# ERI3 (ERI1 exoribonuclease family member 3), Gallus gallus

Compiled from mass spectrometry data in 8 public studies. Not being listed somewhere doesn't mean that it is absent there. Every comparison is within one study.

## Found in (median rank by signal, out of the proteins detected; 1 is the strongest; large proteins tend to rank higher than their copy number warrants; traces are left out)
• chondrogenic micromass culture; #870 of 5900 (1 study)
• brain; #1500 of 6300 (1 study)
• breast muscle; #890 of 1300 (1 study)
• DT40 cells; #2100 of 5100 (2 studies, 2000 to 2100)
• midbrain; #2400 of 5800 (1 study)
• liver; #2400 of 5300 (1 study)
• bursa of Fabricius (Gallus gallus with Reticuloendotheliosis virus); #3300 of 5600 (1 study)

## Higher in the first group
• day 6 vs day 1 of chondrogenic culture, in chondrogenic micromass cultures from chicken embryonic limb bud chondroprogenitor cells: 1.8x (n=3)